## Rattus norvegicus Guanylate binding protein 7 (Gbp7) [D3ZV82]

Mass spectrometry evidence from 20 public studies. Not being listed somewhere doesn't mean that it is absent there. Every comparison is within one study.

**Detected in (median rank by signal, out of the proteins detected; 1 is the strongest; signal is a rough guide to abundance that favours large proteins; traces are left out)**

- lung [no. 1200 of 7600 (2 studies, 1100 to 1200)]
- liver [no. 1500 of 3900 (4 studies, 1300 to 1700)]
- INS-1E cells [no. 2300 of 6300 (2 studies, 730 to 3900)]
- neurointermediate lobe of pituitary [no. 2600 of 7000 (1 study)]
- heart [no. 2300 of 5400 (2 studies, 1400 to 3200)]
- kidney [no. 2700 of 7300 (3 studies, 2600 to 3300)]
- INS-1 cells [no. 2300 of 5000 (1 study)]
- glomerulus [no. 2600 of 6200 (1 study)]
- NR8383 cells [no. 2600 of 6000 (1 study)]
- skeletal muscle [no. 2100 of 3400 (1 study)]
- heart left ventricle [no. 2500 of 3900 (1 study)]
- kidney tubules [no. 3600 of 5900 (1 study)]
- right ventricle [no. 3400 of 5300 (1 study)]
- right atrium [no. 3700 of 5700 (1 study)]
- left ventricle [no. 3600 of 5400 (1 study)]
- spinal cord [no. 4200 of 7100 (1 study)]
- left atrium [no. 3800 of 5600 (1 study)]

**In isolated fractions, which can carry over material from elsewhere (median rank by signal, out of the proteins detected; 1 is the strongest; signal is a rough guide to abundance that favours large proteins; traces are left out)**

- INS-1E cells, cytoplasm [no. 2000 of 6800 (1 study)]

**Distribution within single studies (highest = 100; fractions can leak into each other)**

- lung 100, skeletal muscle 45, kidney 34, testis 16
- microvascular fragment spheroids 100, angiotumoroids 47, tumor cell spheroids 23
- fractions of INS-1E cells: cytoplasm 100, whole 40, nucleus 4, membranes 4

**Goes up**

- angiotumoroids of primary rat breast tumor cells co-cultured with adipose-derived microvascular fragments in low-attachment culture vs spheroids of primary rat breast tumor cells grown in low-attachment culture | angiotumoroid (tumor cells plus microvascular fragments) vs tumor cell spheroid | 2-fold (n=4)
- left ventricle of heart of adult male Wistar rats | LPS-induced septic shock vs saline control | 4.6-fold (n=6)
- hippocampus of 8.5-month-old male rats | NHE6 knockout vs wild type | 1.4-fold (n=7)

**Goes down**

- angiotumoroids of primary rat breast tumor cells co-cultured with adipose-derived microvascular fragments in low-attachment culture vs spheroids of rat adipose-derived microvascular fragments grown in low-attachment culture | angiotumoroid (tumor cells plus microvascular fragments) vs microvascular fragment spheroid | 2-fold (n=4)

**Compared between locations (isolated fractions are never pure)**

- Rattus norvegicus INS-1E cells | cytoplasm vs total lysate | 1.9-fold higher (n=3)
- Rattus norvegicus INS-1E cells | membrane fraction vs total lysate | 13-fold lower (n=3)
- Rattus norvegicus INS-1E cells | nucleus vs total lysate | 9.9-fold lower (n=3)
- Rattus norvegicus | tubules vs glomeruli, after ex vivo perifusion | 2.4-fold lower (n=3)
- Rattus norvegicus | lung vs kidney | 2.7-fold higher (n=4)
- Rattus norvegicus | testis vs kidney | 2.1-fold lower (n=4)